== Bos taurus LOC509283 (E3 ubiquitin-protein ligase RNF213) ==

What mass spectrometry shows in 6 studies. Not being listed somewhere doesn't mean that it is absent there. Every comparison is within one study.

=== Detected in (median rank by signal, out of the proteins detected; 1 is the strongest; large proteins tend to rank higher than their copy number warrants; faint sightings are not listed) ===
MDBK cells (Bos taurus with Caprine alphaherpesvirus 1): rank 980 of 3100 (1 study)
myoblasts: rank 1300 of 4800 (1 study)
testis: rank 1400 of 4400 (1 study)
MDBK cells: rank 1200 of 3100 (1 study)
arcuate nucleus: rank 1800 of 4300 (1 study)
granulosa cells: rank 2300 of 4100 (1 study)
kidney: rank 3300 of 5200 (1 study)